Title: Saccharomyces cerevisiae SDH4 (Succinate dehydrogenase [ubiquinone] cytochrome b small subunit, mitochondrial)

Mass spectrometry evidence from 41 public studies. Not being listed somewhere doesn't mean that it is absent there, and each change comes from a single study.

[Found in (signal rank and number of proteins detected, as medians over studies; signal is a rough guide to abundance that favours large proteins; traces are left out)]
  meiotic cells | rank 780 of 2600 (1 study)
  cultured cells | rank 1000 of 3400 (28 studies, middle half 720 to 1600)
  colonies | rank 950 of 2500 (1 study)

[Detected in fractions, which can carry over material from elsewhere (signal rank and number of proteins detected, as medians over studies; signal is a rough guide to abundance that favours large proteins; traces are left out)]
  cultured cells, mitochondria | rank 210 of 2000 (6 studies, 58 to 560)

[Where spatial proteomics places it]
  mitochondrion | yeast cells

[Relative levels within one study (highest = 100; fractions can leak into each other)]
  fractions of cultured cells: 3,000 g pellet 100, 1,000 g pellet 84, 6,000 g pellet 43

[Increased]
  tunicamycin (4 h) vs untreated, in wild-type Saccharomyces cerevisiae cells grown in SCD medium: 3.3-fold (n=4)
  rpn4 deletion vs wild type, both untreated, in wild-type Saccharomyces cerevisiae cells grown in SCD medium: 2-fold (n=4)
  glycerol-evolved clones vs parental strain, grown in the glycerol evolution medium, in diploid wine yeast Saccharomyces cerevisiae cultures grown in the glycerol evolution medium (glycerol, phenylalanine, threonine): 2.3-fold (n=3)
  2 h glycerol at 37°C vs glucose, wild type, in Saccharomyces cerevisiae BY4741 cells: 3.2-fold (n=4)
  2 ug/ml tunicamycin (3 h) vs untreated, in whole-cell homogenate of Saccharomyces cerevisiae (strain SSY122) cells grown in SCD medium: 1.8-fold (n=3)
  oleate vs glucose as carbon source, in whole cells of Saccharomyces cerevisiae strain BY4741: 3.5-fold (n=4)

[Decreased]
  2 h recovery vs YPE growth, wild type, in Saccharomyces cerevisiae cells: 2-fold (n=3)
  PMR1 deletion vs wild type, in Saccharomyces cerevisiae cells grown on synthetic minimal glucose medium for 24 h: 1.5-fold (n=3)
  8 mM DTT (2 h) vs untreated, in whole-cell homogenate of Saccharomyces cerevisiae (strain SSY122) cells grown in SCD medium: quantified only in untreated (n=3)

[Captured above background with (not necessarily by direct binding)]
  Mic60-PA pull-down vs untagged wild-type control, in Protein A affinity purifications from Saccharomyces cerevisiae mitochondria: quantified only in Mic60-PA (n=4)
  Psd1-His vs untagged wild type, in Psd1-His containing complexes from mitochondria of Saccharomyces cerevisiae: 4.9-fold (n=4)